# PACSIN1 (Protein kinase C and casein kinase substrate in neurons 1), Sus scrofa

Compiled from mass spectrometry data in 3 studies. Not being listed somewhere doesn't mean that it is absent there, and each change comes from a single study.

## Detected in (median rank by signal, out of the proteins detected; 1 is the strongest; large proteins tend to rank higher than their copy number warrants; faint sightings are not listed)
cerebral cortex	#210 of 4600 (1 study)
caudate nucleus	#250 of 5100 (1 study)
endometrium	#3100 of 5100 (1 study)
pituitary gland	#4200 of 6400 (1 study)